si:dkey-29f10.1 (Protein C10) in Danio rerio

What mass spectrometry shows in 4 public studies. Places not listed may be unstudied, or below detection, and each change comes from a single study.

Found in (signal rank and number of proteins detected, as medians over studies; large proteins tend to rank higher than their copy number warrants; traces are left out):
* retina [rank 580 of 1300 (1 study)]
* endothelial cells [rank 710 of 2000 (1 study)]
* atrium [rank 3000 of 5300 (1 study)]
* ventricle [rank 3500 of 5000 (1 study)]
* larval trunk [rank 4200 of 6800 (1 study)]